Title: Felis catus NPEPPS Aminopeptidase

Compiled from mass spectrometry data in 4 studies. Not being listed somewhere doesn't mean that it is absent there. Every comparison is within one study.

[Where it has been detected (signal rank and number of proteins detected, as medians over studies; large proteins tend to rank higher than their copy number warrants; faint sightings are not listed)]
- brain — no. 120 of 1300 (1 study)
- renal medulla — no. 180 of 2400 (1 study)
- renal cortex — no. 220 of 2600 (1 study)
- skeletal muscle — no. 300 of 2100 (1 study)
- oocytes — no. 630 of 3200 (1 study)
- connective tissue — no. 590 of 1800 (1 study)